# Neuronal-specific septin-3 (SEPTIN3), Sus scrofa [F1SJQ2]

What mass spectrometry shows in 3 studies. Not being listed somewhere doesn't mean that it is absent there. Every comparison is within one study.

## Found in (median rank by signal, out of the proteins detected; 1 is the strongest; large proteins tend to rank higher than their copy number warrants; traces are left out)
cerebral cortex; #300 of 4600 (1 study)
caudate nucleus; #460 of 5100 (1 study)
sperm; #270 of 1700 (1 study)
sperm; #330 of 1800 (1 study)